**glvC PTS system, arbutin-like IIBC component, Staphylococcus aureus**

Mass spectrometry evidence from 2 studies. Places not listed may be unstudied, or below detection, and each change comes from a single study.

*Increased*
- cells of Staphylococcus aureus USA300 LAC grown in TSB; 6 h vs 3 h of growth: 2.8x (n=4)
- cells of Staphylococcus aureus USA300 LAC grown in TSB; 16 h vs 3 h of growth: 3.7x (n=4)

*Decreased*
- Staphylococcus aureus USA300 Lac (JE2) cells; 6 µM L15 (5 h) vs DMSO: 3.8x (n=4)